# Probable 2-dehydropantoate 2-reductase (SPBPB2B2.09c) in Schizosaccharomyces pombe

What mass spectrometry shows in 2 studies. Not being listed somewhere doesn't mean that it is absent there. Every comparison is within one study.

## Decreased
Schizosaccharomyces pombe whole-cell lysates | phosphate-free medium for 4 h vs before starvation | 2.4×
Schizosaccharomyces pombe whole-cell lysates | phosphate-free medium for 8 h vs before starvation | 5.3×
Schizosaccharomyces pombe whole-cell lysates | phosphate-free medium for 12 h vs before starvation | 5.8×
Schizosaccharomyces pombe whole-cell lysates | phosphate-free medium for 24 h vs before starvation | 10×
culture medium of Schizosaccharomyces pombe cells grown in defined synthetic medium for 12 h | phosphate starvation for 12 h vs phosphate-replete medium | 2× (n=3)